**VIT_06s0004g04470 – Heat shock cognate 70 kDa protein, Vitis vinifera**

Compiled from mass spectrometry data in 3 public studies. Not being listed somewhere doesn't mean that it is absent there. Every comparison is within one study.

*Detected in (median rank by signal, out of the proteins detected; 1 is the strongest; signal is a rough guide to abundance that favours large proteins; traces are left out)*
  berry mesocarp; #230 of 1400 (1 study)
  leaf petiole (Vitis vinifera with Grapevine red blotch virus); #410 of 4000 (1 study)
  berry skin (Vitis vinifera with Vitis labrusca); #240 of 820 (1 study)
  leaf petiole; #550 of 3900 (1 study)
  berry skin; #290 of 1000 (1 study)
  berry skin (Vitis vinifera with Vitis berlandieri with Vitis riparia); #340 of 1000 (1 study)
  young leaf (Vitis vinifera with Grapevine red blotch virus); #600 of 2400 (1 study)
  young leaf; #770 of 2400 (1 study)
  leaf (Vitis vinifera with Grapevine red blotch virus); #1200 of 3000 (1 study)
  leaf; #1400 of 2900 (1 study)

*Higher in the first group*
  veraison vs pre-veraison [berry mesocarp of Niagara Rosada grapevine]: 2.3x (n=3)

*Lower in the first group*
  post-veraison vs veraison [berry mesocarp of Niagara Rosada grapevine]: 1.5x (n=3)